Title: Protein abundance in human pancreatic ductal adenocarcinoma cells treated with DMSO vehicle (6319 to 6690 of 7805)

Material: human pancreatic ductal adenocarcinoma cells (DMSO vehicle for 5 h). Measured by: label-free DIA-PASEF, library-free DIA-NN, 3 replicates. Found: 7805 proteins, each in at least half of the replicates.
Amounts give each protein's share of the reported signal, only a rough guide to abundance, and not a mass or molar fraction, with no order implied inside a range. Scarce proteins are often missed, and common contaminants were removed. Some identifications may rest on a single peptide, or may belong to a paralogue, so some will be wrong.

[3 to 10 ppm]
Gene name	Name
ABCB9	ABC-type oligopeptide transporter ABCB9
ABTB1	Ankyrin repeat and BTB/POZ domain-containing protein 1
ACSS1	Acetyl-coenzyme A synthetase 2-like, mitochondrial
ADCK1	AarF domain-containing protein kinase 1
ADIRF	Adipogenesis regulatory factor
AGAP1	Arf-GAP with GTPase, ANK repeat and PH domain-containing protein 1
AGFG2	Arf-GAP domain and FG repeat-containing protein 2
AGTRAP	Type-1 angiotensin II receptor-associated protein
AKAP11	A-kinase anchor protein 11
AKR1B15	Aldo-keto reductase family 1 member B15
ALKBH1	Nucleic acid dioxygenase ALKBH1
ALKBH4	Alpha-ketoglutarate-dependent dioxygenase alkB homolog 4
AMMECR1L	AMMECR1-like protein
ANAPC10	Anaphase-promoting complex subunit 10
ANKRD13A	Ankyrin repeat domain-containing protein 13A
ANKRD13D	Ankyrin repeat domain-containing protein 13D
ANO10	Anoctamin-10
AP5B1	AP-5 complex subunit beta-1
AP5S1	AP-5 complex subunit sigma-1
APLF	Aprataxin and PNK-like factor
ARFGAP3	ADP-ribosylation factor GTPase-activating protein 3
ARFGEF3	Brefeldin A-inhibited guanine nucleotide-exchange protein 3
ARHGEF28	Rho guanine nucleotide exchange factor 28
ARMC5	Armadillo repeat-containing protein 5
ARSK	Arylsulfatase K
ASB9	Ankyrin repeat and SOCS box protein 9
ATAD2B	ATPase family AAA domain-containing protein 2B
ATF6	Cyclic AMP-dependent transcription factor ATF-6 alpha
ATF7	Cyclic AMP-dependent transcription factor ATF-7
ATP9A	Probable phospholipid-transporting ATPase IIA
AVEN	Cell death regulator Aven
B4GALT3	Beta-1,4-galactosyltransferase 3
B4GAT1	Beta-1,4-glucuronyltransferase 1
BACE2	Beta-secretase 2
BARD1	BRCA1-associated RING domain protein 1
BCOR	BCL-6 corepressor
BFAR	Bifunctional apoptosis regulator
BICRA	BRD4-interacting chromatin-remodeling complex-associated protein
BLM	RecQ-like DNA helicase BLM
BMPR1A	Bone morphogenetic protein receptor type-1A
BOK	Bcl-2-related ovarian killer protein
BRD7	Bromodomain-containing protein 7
BRPF1	Peregrin
C18orf21	UPF0711 protein C18orf21
C1orf43	Protein C1orf43
C1RL	Complement C1r subcomponent-like protein
CAMKK1	Calcium/calmodulin-dependent protein kinase kinase 1
CAMKMT	Calmodulin-lysine N-methyltransferase
CBX6	Chromobox protein homolog 6
CCDC97	Coiled-coil domain-containing protein 97
CDC6	Cell division control protein 6 homolog
CDS2	Phosphatidate cytidylyltransferase 2
CENATAC	Centrosomal AT-AC splicing factor
CENPO	Centromere protein O
CENPQ	Centromere protein Q
CETN2	Centrin-2
CFAP410	Cilia- and flagella-associated protein 410
CHD9	Chromodomain-helicase-DNA-binding protein 9
CHKB	Choline/ethanolamine kinase
CHMP2B	Charged multivesicular body protein 2b
CIC	Protein capicua homolog
CINP	Cyclin-dependent kinase 2-interacting protein
CLDN11	Claudin-11
CLSTN1	Calsyntenin-1
CNST	Consortin
COMMD1	COMM domain-containing protein 1
COP1	E3 ubiquitin-protein ligase COP1
COX15	Heme A synthase COX15
COX18	Cytochrome c oxidase assembly protein COX18, mitochondrial
CPPED1	Serine/threonine-protein phosphatase CPPED1
CREG1	Protein CREG1
CRISPLD2	Cysteine-rich secretory protein LCCL domain-containing 2
CSNK1G2	Casein kinase I isoform gamma-2
CTNNAL1	Alpha-catulin
CUEDC2	CUE domain-containing protein 2
CWF19L2	CWF19-like protein 2
CZIB	CXXC motif containing zinc binding protein
DALRD3	DALR anticodon-binding domain-containing protein 3
DCAF5	DDB1- and CUL4-associated factor 5
DDHD1	Phospholipase DDHD1
DEPDC1B	DEP domain-containing protein 1B
DIPK1A	Divergent protein kinase domain 1A
DLG5	Disks large homolog 5
DMTN	Dematin
DNAJB2	DnaJ homolog subfamily B member 2
DOCK9	Dedicator of cytokinesis protein 9
DROSHA	Ribonuclease 3
DUSP11	RNA/RNP complex-1-interacting phosphatase
DVL1	Segment polarity protein dishevelled homolog DVL-1
DVL3	Segment polarity protein dishevelled homolog DVL-3
DYNC2I1	Cytoplasmic dynein 2 intermediate chain 1
DYNC2LI1	Cytoplasmic dynein 2 light intermediate chain 1
EIF2AK3	Eukaryotic translation initiation factor 2-alpha kinase 3
ELK1	ETS domain-containing protein Elk-1
EMSY	BRCA2-interacting transcriptional repressor EMSY
EPHB2	Ephrin type-B receptor 2
EPM2AIP1	EPM2A-interacting protein 1
ERCC5	DNA excision repair protein ERCC-5
ESRRA	Steroid hormone receptor ERR1
FAHD2B	Oxaloacetate tautomerase FAHD2B, mitochondrial
FAM171A1	Protein FAM171A1
FAM32A	Protein FAM32A
FAM83F	Protein FAM83F
FANCA	Fanconi anemia group A protein
FBLIM1	Filamin-binding LIM protein 1
FBRSL1	Fibrosin-1-like protein
FBXL15	F-box/LRR-repeat protein 15
FBXO31	F-box only protein 31
FCHSD1	F-BAR and double SH3 domains protein 1
FCHSD2	F-BAR and double SH3 domains protein 2
FDX1	Adrenodoxin, mitochondrial
FGGY	FGGY carbohydrate kinase domain-containing protein
FHIP1B	FHF complex subunit HOOK-interacting protein 1B
FIZ1	Flt3-interacting zinc finger protein 1
FOSB	Protein FosB
FUT8	Alpha-(1,6)-fucosyltransferase
G6PC3	Glucose-6-phosphatase 3
GDE1	Glycerophosphodiester phosphodiesterase 1
GDPGP1	GDP-D-glucose phosphorylase 1
GFER	FAD-linked sulfhydryl oxidase ALR
GIT2	ARF GTPase-activating protein GIT2
GJB3	Gap junction beta-3 protein
GLB1L2	Beta-galactosidase-1-like protein 2
GLIPR2	Golgi-associated plant pathogenesis-related protein 1
GMNN	Geminin
GPRASP2	G-protein coupled receptor-associated sorting protein 2
GPRC5C	G-protein coupled receptor family C group 5 member C
GRAMD4	GRAM domain-containing protein 4
HDAC7	Histone deacetylase 7
HDAC8	Histone deacetylase 8
HERPUD1	Homocysteine-responsive endoplasmic reticulum-resident ubiquitin-like domain member 1 protein
HMGXB4	HMG domain-containing protein 4
HOXB6	Homeobox protein Hox-B6
HPCAL4	Hippocalcin-like protein 4
HUS1	Checkpoint protein HUS1
HYCC2	Hyccin 2
HYKK	Hydroxylysine kinase
IFFO2	Intermediate filament family orphan 2
IFIT1	Antiviral innate immune response effector IFIT1
IFIT2	Interferon-induced protein with tetratricopeptide repeats 2
IFT70A	Intraflagellar transport protein 70A
IFT80	Intraflagellar transport protein 80 homolog
IFT88	Intraflagellar transport protein 88 homolog
IL6ST	Interleukin-6 receptor subunit beta
INO80B	INO80 complex subunit B
IRF2	Interferon regulatory factor 2
IRF9	Interferon regulatory factor 9
ITFG1	T-cell immunomodulatory protein
ITGB1BP1	Integrin beta-1-binding protein 1
ITGB5	Integrin beta-5
ITM2B	Integral membrane protein 2B
ITPRIPL2	Inositol 1,4,5-trisphosphate receptor-interacting protein-like 2
KCNAB2	Voltage-gated potassium channel subunit beta-2
KCNN4	Intermediate conductance calcium-activated potassium channel protein 4
KDM2B	Lysine-specific demethylase 2B
KDM8	Bifunctional peptidase and arginyl-hydroxylase JMJD5
KIAA1191	Putative monooxygenase p33MONOX
KIF13A	Kinesin-like protein KIF13A
KIF18B	Kinesin-like protein KIF18B
KLF16	Krueppel-like factor 16
KLF4	Krueppel-like factor 4
KLHL15	Kelch-like protein 15
KMT5A	N-lysine methyltransferase KMT5A
KREMEN2	Kremen protein 2
LACTB2	Endoribonuclease LACTB2
LATS1	Serine/threonine-protein kinase LATS1
LDAF1	Lipid droplet assembly factor 1
LDB1	LIM domain-binding protein 1
LIN54	Protein lin-54 homolog
LMBRD2	G-protein coupled receptor-associated protein LMBRD2
LMO7	LIM domain only protein 7
LPO	Lactoperoxidase
LRIF1	Ligand-dependent nuclear receptor-interacting factor 1
LRP6	Low-density lipoprotein receptor-related protein 6
LYSMD3	LysM and putative peptidoglycan-binding domain-containing protein 3
MAFK	Transcription factor MafK
MAN1A2	Mannosyl-oligosaccharide 1,2-alpha-mannosidase IB
MAP4K3	Mitogen-activated protein kinase kinase kinase kinase 3
MAPK7	Mitogen-activated protein kinase 7
MBOAT2	Membrane-bound glycerophospholipid O-acyltransferase 2
MEF2D	Myocyte-specific enhancer factor 2D
MEST	Mesoderm-specific transcript homolog protein
MEX3A	RNA-binding protein MEX3A
MEX3D	RNA-binding protein MEX3D
MFHAS1	Malignant fibrous histiocytoma-amplified sequence 1
MFSD14B	Hippocampus abundant transcript-like protein 1
MFSD6	Major facilitator superfamily domain-containing protein 6
MIER3	Mesoderm induction early response protein 3
MIS18A	Protein Mis18-alpha
MLLT10	Protein AF-10
MMP15	Matrix metalloproteinase-15
MPV17L2	Mpv17-like protein 2
MRPL51	Large ribosomal subunit protein mL51
MRPS33	Small ribosomal subunit protein mS33
MRTFA	Myocardin-related transcription factor A
MRTFB	Myocardin-related transcription factor B
MSRA	Mitochondrial peptide methionine sulfoxide reductase
MTFR1L	Mitochondrial fission regulator 1-like
MTNAP1	Mitochondrial nucleoid-associated protein 1
MUC1	Mucin-1
MUL1	Mitochondrial ubiquitin ligase activator of NFKB 1
MYCBP	c-Myc-binding protein
MYH16	Putative uncharacterized protein MYH16
MYO1B	Unconventional myosin-Ib
MYSM1	Deubiquitinase MYSM1
NATD1	Protein NATD1
NAXD	ATP-dependent (S)-NAD(P)H-hydrate dehydratase
NCOA1	Nuclear receptor coactivator 1
NCOA7	Nuclear receptor coactivator 7
NDEL1	Nuclear distribution protein nudE-like 1
NDUFA8	NADH dehydrogenase [ubiquinone] 1 alpha subcomplex subunit 8
NEU3	Sialidase-3
NFKBIB	NF-kappa-B inhibitor beta
NFX1	Transcriptional repressor NF-X1
NHSL1	NHS-like protein 1
NHSL3	NHS-like protein 3
NKIRAS1	NF-kappa-B inhibitor-interacting Ras-like protein 1
NKX2-5	Homeobox protein Nkx-2.5
NME4	Nucleoside diphosphate kinase, mitochondrial
NOL3	Nucleolar protein 3
NR2C1	Nuclear receptor subfamily 2 group C member 1
NRBF2	Nuclear receptor-binding factor 2
NXN	Nucleoredoxin
OGFOD3	2-oxoglutarate and iron-dependent oxygenase domain-containing protein 3
ORC6	Origin recognition complex subunit 6
PAAT	ATPase PAAT
PARD6B	Partitioning defective 6 homolog beta
PARP9	Protein mono-ADP-ribosyltransferase PARP9
PASK	PAS domain-containing serine/threonine-protein kinase
PCGF1	Polycomb group RING finger protein 1
PCNX1	Pecanex-like protein 1
PEAK1	Inactive tyrosine-protein kinase PEAK1
PEX3	Peroxisomal biogenesis factor 3
PEX7	Peroxisomal targeting signal 2 receptor
PHAF1	Phagosome assembly factor 1
PIBF1	Progesterone-induced-blocking factor 1
PIGM	GPI alpha-1,4-mannosyltransferase I, catalytic subunit
PLEKHA4	Pleckstrin homology domain-containing family A member 4
PLEKHO2	Pleckstrin homology domain-containing family O member 2
PLK2	Serine/threonine-protein kinase PLK2
PMS2P11	Putative postmeiotic segregation increased 2-like protein 11
POLB	DNA polymerase beta
POLK	DNA polymerase kappa
POLR1H	DNA-directed RNA polymerase I subunit RPA12
POLR3G	DNA-directed RNA polymerase III subunit RPC7
PPM1D	Protein phosphatase 1D
PSRC1	Proline/serine-rich coiled-coil protein 1
PTP4A1	Protein tyrosine phosphatase type IVA 1
PWWP2B	PWWP domain-containing protein 2B
PXK	PX domain-containing protein kinase-like protein
PYROXD1	Pyridine nucleotide-disulfide oxidoreductase domain-containing protein 1
QPRT	Nicotinate-nucleotide pyrophosphorylase [carboxylating]
R3HCC1L	Coiled-coil domain-containing protein R3HCC1L
RAB39A	Ras-related protein Rab-39A
RAD51C	DNA repair protein RAD51 homolog 3
RASA3	Ras GTPase-activating protein 3
RBBP9	Serine hydrolase RBBP9
RBL1	Retinoblastoma-like protein 1
RBM18	Probable RNA-binding protein 18
RBP7	Retinoid-binding protein 7
RBPMS	RNA-binding protein with multiple splicing
RFX7	DNA-binding protein RFX7
RGL3	Ral guanine nucleotide dissociation stimulator-like 3
RGS4	Regulator of G-protein signaling 4
RHBDF2	Inactive rhomboid protein 2
RIC8B	Chaperone Ric-8B
RLF	Zinc finger protein Rlf
RNF181	E3 ubiquitin-protein ligase RNF181
RNF216	E3 ubiquitin-protein ligase RNF216
RPAP2	Putative RNA polymerase II subunit B1 CTD phosphatase RPAP2
RPL22L1	Ribosomal protein eL22-like
RSRC1	Serine/Arginine-related protein 53
SAPCD2	Suppressor APC domain-containing protein 2
SDF2L1	Stromal cell-derived factor 2-like protein 1
SFXN2	Sideroflexin-2
SHB	SH2 domain-containing adapter protein B
SIAH1	E3 ubiquitin-protein ligase SIAH1
SIN3B	Paired amphipathic helix protein Sin3b
SKA2	Spindle and kinetochore-associated protein 2
SLC17A5	Sialin
SLC1A4	Neutral amino acid transporter A
SLC25A31	ADP/ATP translocase 4
SLC25A44	Solute carrier family 25 member 44
SLC2A10	Solute carrier family 2, facilitated glucose transporter member 10
SLC31A1	High affinity copper uptake protein 1
SLC33A1	Acetyl-coenzyme A transporter 1
SLC39A1	Zinc transporter ZIP1
SLC66A2	Solute carrier family 66 member 2
SLC6A8	Sodium- and chloride-dependent creatine transporter 1
SLX4	Structure-specific endonuclease subunit SLX4
SMOX	Spermine oxidase
SMPD2	Sphingomyelin phosphodiesterase 2
SMTN	Smoothelin
SMYD2	N-lysine methyltransferase SMYD2
SNX29	Sorting nexin-29
SORBS1	Sorbin and SH3 domain-containing protein 1
SP2	Transcription factor Sp2
SPPL2A	Signal peptide peptidase-like 2A
SPPL3	Signal peptide peptidase-like 3
SSX2IP	Afadin- and alpha-actinin-binding protein
STRADA	STE20-related kinase adapter protein alpha
STX1B	Syntaxin-1B
STX3	Syntaxin-3
STXBP4	Syntaxin-binding protein 4
SUPT20H	Transcription factor SPT20 homolog
SURF2	Surfeit locus protein 2
SYVN1	E3 ubiquitin-protein ligase synoviolin
TAB2	TGF-beta-activated kinase 1 and MAP3K7-binding protein 2
TAF9B	Transcription initiation factor TFIID subunit 9B
TASP1	Threonine aspartase 1
TATDN2	3'-5' RNA nuclease TATDN2
TBC1D9	TBC1 domain family member 9
TCP11L1	T-complex protein 11-like protein 1
TCTN1	Tectonic-1
TDRD3	Tudor domain-containing protein 3
TGFB1	Transforming growth factor beta-1 proprotein
TIGD2	Tigger transposable element-derived protein 2
TJP3	Tight junction protein ZO-3
TLN2	Talin-2
TMEM181	Transmembrane protein 181
TMEM39A	Transmembrane protein 39A
TMEM9	Proton-transporting V-type ATPase complex assembly regulator TMEM9
TOPBP1	DNA topoisomerase 2-binding protein 1
TPRG1L	Tumor protein p63-regulated gene 1-like protein
TRIM3	Tripartite motif-containing protein 3
TRIM41	E3 ubiquitin-protein ligase TRIM41
TRNAU1AP	tRNA selenocysteine 1-associated protein 1
TSEN2	tRNA-splicing endonuclease subunit Sen2
TSPAN4	Tetraspanin-4
TUBE1	Tubulin epsilon chain
TUBGCP5	Gamma-tubulin complex component 5
UBE2F	NEDD8-conjugating enzyme UBE2F
UBXN8	UBX domain-containing protein 8
UCK1	Uridine-cytidine kinase 1
USP46	Ubiquitin carboxyl-terminal hydrolase 46
UVSSA	UV-stimulated scaffold protein A
VMP1	Vacuole membrane protein 1
VPS26C	Vacuolar protein sorting-associated protein 26C
VSTM2L	V-set and transmembrane domain-containing protein 2-like protein
WDR13	WD repeat-containing protein 13
WDR19	WD repeat-containing protein 19
WDR37	WD repeat-containing protein 37
WDR45B	WD repeat domain phosphoinositide-interacting protein 3
WDR73	Integrator complex assembly factor WDR73
WDR76	WD repeat-containing protein 76
WDR83	WD repeat domain-containing protein 83
WWC2	Protein WWC2
WWP1	NEDD4-like E3 ubiquitin-protein ligase WWP1
XRCC3	DNA repair protein XRCC3
ZBED1	E3 SUMO-protein ligase ZBED1
ZBTB1	Zinc finger and BTB domain-containing protein 1
ZBTB38	Zinc finger and BTB domain-containing protein 38
ZBTB4	Zinc finger and BTB domain-containing protein 4
ZBTB41	Zinc finger and BTB domain-containing protein 41
ZBTB43	Zinc finger and BTB domain-containing protein 43
ZC3H3	Zinc finger CCCH domain-containing protein 3
ZCCHC2	Zinc finger CCHC domain-containing protein 2
ZFP64	Zinc finger protein 64
ZFP90	Zinc finger protein 90 homolog
ZFYVE26	Zinc finger FYVE domain-containing protein 26
ZNF182	Zinc finger protein 182
ZNF250	Zinc finger protein 250
ZNF354A	Zinc finger protein 354A
ZNF507	Zinc finger protein 507
ZNF524	Zinc finger protein 524
ZNF597	Zinc finger protein 597
ZNF668	Zinc finger protein 668
ZNF721	Zinc finger protein 721
ZNF770	Zinc finger protein 770
ZNF800	Zinc finger protein 800
ZSCAN26	Zinc finger and SCAN domain-containing protein 26
ZSWIM2	E3 ubiquitin-protein ligase ZSWIM2